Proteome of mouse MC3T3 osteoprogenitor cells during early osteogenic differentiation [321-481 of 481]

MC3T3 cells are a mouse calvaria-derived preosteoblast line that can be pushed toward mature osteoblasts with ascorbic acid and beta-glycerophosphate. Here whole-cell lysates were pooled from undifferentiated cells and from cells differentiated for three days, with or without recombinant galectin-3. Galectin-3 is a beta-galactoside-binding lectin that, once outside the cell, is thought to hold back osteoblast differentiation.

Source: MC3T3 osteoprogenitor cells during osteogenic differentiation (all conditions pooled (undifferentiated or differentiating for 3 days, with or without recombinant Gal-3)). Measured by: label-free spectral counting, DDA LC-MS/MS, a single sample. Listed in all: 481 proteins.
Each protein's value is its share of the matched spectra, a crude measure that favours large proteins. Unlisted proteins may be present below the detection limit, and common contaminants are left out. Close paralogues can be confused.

• Pabpc1, Polyadenylate-binding protein 1 [0.063%]
• Gdi2, Rab GDP dissociation inhibitor beta [0.056%]
• Cct7, T-complex protein 1 subunit eta [0.056%]
• Cdc42, Cell division control protein 42 homolog [0.056%]
• Ifitm3, Interferon-induced transmembrane protein 3 [0.056%]
• Dstn, Destrin [0.056%]
• Pakap, PALM2-AKAP2 fusion protein [0.056%]
• Rtn3, Reticulon-3 [0.056%]
• Atp5f1d, ATP synthase F(1) complex subunit delta, mitochondrial [0.056%]
• Atic, Bifunctional purine biosynthesis protein ATIC [0.056%]
• Chchd3, MICOS complex subunit Mic19 [0.056%]
• Luc7l2, Putative RNA-binding protein Luc7-like 2 [0.056%]
• Khdrbs1, KH domain-containing, RNA-binding, signal transduction-associated protein 1 [0.056%]
• Cyb5a, Cytochrome b5 [0.056%]
• Got2, Aspartate aminotransferase, mitochondrial [0.056%]
• Trim28, Transcription intermediary factor 1-beta [0.056%]
• Hk1, Hexokinase-1 [0.049%]
• Ak1, Adenylate kinase isoenzyme 1 [0.049%]
• Sfxn3, Sideroflexin-3 [0.049%]
• Dbi, Acyl-CoA-binding protein [0.049%]
• Ctsz, Cathepsin Z [0.049%]
• Nsfl1c, NSFL1 cofactor p47 [0.049%]
• Eif5a, Eukaryotic translation initiation factor 5A-1 [0.049%]
• Rpl23, Large ribosomal subunit protein uL14 [0.049%]
• Gstm1, Glutathione S-transferase Mu 1 [0.049%]
• Hmgn1, Non-histone chromosomal protein HMG-14 [0.049%]
• Ctsb, Cathepsin B [0.049%]
• H2bc12, Histone H2B type 1-K [0.049%]
• Sarnp, SAP domain-containing ribonucleoprotein [0.049%]
• Immt, MICOS complex subunit Mic60 [0.049%]
• Atp5mf, ATP synthase F(0) complex subunit f, mitochondrial [0.049%]
• Rpl15, Large ribosomal subunit protein eL15 [0.049%]
• St13, Hsc70-interacting protein [0.049%]
• Cand1, Cullin-associated NEDD8-dissociated protein 1 [0.049%]
• Nedd4, E3 ubiquitin-protein ligase NEDD4 [0.049%]
• Hmga1, High mobility group protein HMG-I/HMG-Y [0.049%]
• Snx3, Sorting nexin-3 [0.049%]
• Phb2, Prohibitin-2 [0.049%]
• Actr2, Actin-related protein 2 [0.049%]
• Idh2, Isocitrate dehydrogenase [NADP], mitochondrial [0.042%]
• Ywhab, 14-3-3 protein beta/alpha [0.042%]
• Pcbp2, Poly(rC)-binding protein 2 [0.042%]
• Psmd4, 26S proteasome non-ATPase regulatory subunit 4 [0.042%]
• Dync1i2, Cytoplasmic dynein 1 intermediate chain 2 [0.042%]
• Rps23, Small ribosomal subunit protein uS12 [0.042%]
• Naca, Nascent polypeptide-associated complex subunit alpha, muscle-specific form [0.042%]
• Bclaf1, Bcl-2-associated transcription factor 1 [0.042%]
• Hdlbp, Vigilin [0.042%]
• Twf1, Twinfilin-1 [0.042%]
• Psmd6, 26S proteasome non-ATPase regulatory subunit 6 [0.042%]
• Prpf19, Pre-mRNA-processing factor 19 [0.042%]
• Sec61b, Protein transport protein Sec61 subunit beta [0.042%]
• Oxct1, Succinyl-CoA:3-ketoacid coenzyme A transferase 1, mitochondrial [0.042%]
• Pgd, 6-phosphogluconate dehydrogenase, decarboxylating [0.042%]
• Gnal, Guanine nucleotide-binding protein G(olf) subunit alpha [0.042%]
• Pabpn1, Polyadenylate-binding protein 2 [0.042%]
• Tnks1bp1, 182 kDa tankyrase-1-binding protein [0.042%]
• H2ax, Histone H2AX [0.042%]
• Rpl37, Large ribosomal subunit protein eL37 [0.042%]
• Rcn3, Reticulocalbin-3 [0.042%]
• Zyx, Zyxin [0.042%]
• Cnn2, Calponin-2 [0.042%]
• Safb, Scaffold attachment factor B1 [0.042%]
• Nme1, Nucleoside diphosphate kinase A [0.042%]
• Rpl31, Large ribosomal subunit protein eL31 [0.042%]
• Etfa, Electron transfer flavoprotein subunit alpha, mitochondrial [0.042%]
• Col1a2, Collagen alpha-2(I) chain [0.042%]
• Colgalt1, Procollagen galactosyltransferase 1 [0.035%]
• U2af2, Splicing factor U2AF 65 kDa subunit [0.035%]
• Pcna, Proliferating cell nuclear antigen [0.035%]
• Nqo1, NAD(P)H dehydrogenase [quinone] 1 [0.035%]
• Rpl35, Large ribosomal subunit protein uL29 [0.035%]
• Ehd2, EH domain-containing protein 2 [0.035%]
• Pls3, Plastin-3 [0.035%]
• Dap, Death-associated protein 1 [0.035%]
• Rpl35a, Large ribosomal subunit protein eL33 [0.035%]
• Kars1, Lysine--tRNA ligase [0.035%]
• Rps21, Small ribosomal subunit protein eS21 [0.035%]
• Snx2, Sorting nexin-2 [0.035%]
• Scrn1, Secernin-1 [0.035%]
• Ephx1, Epoxide hydrolase 1 [0.035%]
• Atp5po, ATP synthase peripheral stalk subunit OSCP, mitochondrial [0.035%]
• Rpn2, Dolichyl-diphosphooligosaccharide--protein glycosyltransferase subunit 2 [0.035%]
• Acin1, Apoptotic chromatin condensation inducer in the nucleus [0.035%]
• Edf1, Endothelial differentiation-related factor 1 [0.035%]
• Ruvbl2, RuvB-like 2 [0.035%]
• Aldh18a1, Delta-1-pyrroline-5-carboxylate synthase [0.035%]
• Psmd3, 26S proteasome non-ATPase regulatory subunit 3 [0.035%]
• Arpc1b, Actin-related protein 2/3 complex subunit 1B [0.035%]
• Septin7, Septin-7 [0.035%]
• Dctn2, Dynactin subunit 2 [0.035%]
• Mapre1, Microtubule-associated protein RP/EB family member 1 [0.035%]
• Anxa3, Annexin A3 [0.035%]
• Map1a, Microtubule-associated protein 1A [0.035%]
• Mvp, Major vault protein [0.035%]
• Etfb, Electron transfer flavoprotein subunit beta [0.035%]
• Iqgap1, Ras GTPase-activating-like protein IQGAP1 [0.035%]
• Atp1a1, Sodium/potassium-transporting ATPase subunit alpha-1 [0.035%]
• Uba1, Ubiquitin-like modifier-activating enzyme 1 [0.035%]
• Nedd8, Ubiquitin-like protein NEDD8 [0.035%]
• Fasn, Fatty acid synthase [0.035%]
• Emd, Emerin [0.035%]
• Nudc, Nuclear migration protein nudC [0.035%]
• Eprs1, Bifunctional glutamate/proline--tRNA ligase [0.028%]
• Prdx2, Peroxiredoxin-2 [0.028%]
• Fxr1, RNA-binding protein FXR1 [0.028%]
• Rps27, Small ribosomal subunit protein eS27 [0.028%]
• Huwe1, E3 ubiquitin-protein ligase HUWE1 [0.028%]
• Nucks1, Nuclear ubiquitous casein and cyclin-dependent kinase substrate 1 [0.028%]
• Hadha, Trifunctional enzyme subunit alpha, mitochondrial [0.028%]
• Idh3a, Isocitrate dehydrogenase [NAD] subunit alpha, mitochondrial [0.028%]
• Eif3b, Eukaryotic translation initiation factor 3 subunit B [0.028%]
• Eif3c, Eukaryotic translation initiation factor 3 subunit C [0.028%]
• Mri1, Methylthioribose-1-phosphate isomerase [0.028%]
• Uqcrc1, Cytochrome b-c1 complex subunit 1, mitochondrial [0.028%]
• Csrp2, Cysteine and glycine-rich protein 2 [0.028%]
• Set, Protein SET [0.028%]
• Mesd, LRP chaperone MESD [0.028%]
• Eif2s3x, Eukaryotic translation initiation factor 2 subunit 3, X-linked [0.028%]
• Pc, Pyruvate carboxylase, mitochondrial [0.028%]
• Rps9, Small ribosomal subunit protein uS4 [0.028%]
• Elavl1, ELAV-like protein 1 [0.028%]
• Ugdh, UDP-glucose 6-dehydrogenase [0.028%]
• Clta, Clathrin light chain A [0.028%]
• Sub1, Activated RNA polymerase II transcriptional coactivator p15 [0.028%]
• Tcp1, T-complex protein 1 subunit alpha [0.028%]
• Acot9, Acyl-coenzyme A thioesterase 9, mitochondrial [0.028%]
• Pdhb, Pyruvate dehydrogenase E1 component subunit beta, mitochondrial [0.028%]
• Utrn, Utrophin [0.028%]
• Srsf7, Serine/arginine-rich splicing factor 7 [0.028%]
• Crabp2, Cellular retinoic acid-binding protein 2 [0.028%]
• Fkbp1a, Peptidyl-prolyl cis-trans isomerase FKBP1A [0.028%]
• Fkbp4, Peptidyl-prolyl cis-trans isomerase FKBP4 [0.028%]
• Acadm, Medium-chain specific acyl-CoA dehydrogenase, mitochondrial [0.028%]
• Capza2, F-actin-capping protein subunit alpha-2 [0.028%]
• Rps26, Small ribosomal subunit protein eS26 [0.028%]
• Hint1, Adenosine 5'-monophosphoramidase HINT1 [0.028%]
• Mapk3, Mitogen-activated protein kinase 3 [0.021%]
• Srrm1, Serine/arginine repetitive matrix protein 1 [0.021%]
• Prune2, Protein prune homolog 2 [0.021%]
• Rbbp7, Histone-binding protein RBBP7 [0.021%]
• Ecm1, Extracellular matrix protein 1 [0.021%]
• Atp5pb, ATP synthase peripheral stalk subunit b, mitochondrial [0.021%]
• Eif4g1, Eukaryotic translation initiation factor 4 gamma 1 [0.021%]
• Ifitm2, Interferon-induced transmembrane protein 2 [0.021%]
• Myl12b, Myosin regulatory light chain 12B [0.021%]
• Ccdc124, Coiled-coil domain-containing protein 124 [0.021%]
• Ttll12, Tubulin--tyrosine ligase-like protein 12 [0.021%]
• Got1, Aspartate aminotransferase, cytoplasmic [0.021%]
• G6pdx, Glucose-6-phosphate 1-dehydrogenase X [0.021%]
• Ppp1ca, Serine/threonine-protein phosphatase PP1-alpha catalytic subunit [0.021%]
• Vcam1, Vascular cell adhesion protein 1 [0.021%]
• M6pr, Cation-dependent mannose-6-phosphate receptor [0.021%]
• Ppib, Peptidyl-prolyl cis-trans isomerase B [0.021%]
• Slc3a2, Amino acid transporter heavy chain SLC3A2 [0.021%]
• Pdia4, Protein disulfide-isomerase A4 [0.021%]
• Farp1, FERM, ARHGEF and pleckstrin domain-containing protein 1 [0.021%]
• Sh3pxd2b, SH3 and PX domain-containing protein 2B [0.021%]
• Sh3kbp1, SH3 domain-containing kinase-binding protein 1 [0.021%]
• Dync1h1, Cytoplasmic dynein 1 heavy chain 1 [0.021%]
• Suclg2, Succinate--CoA ligase [GDP-forming] subunit beta, mitochondrial [0.021%]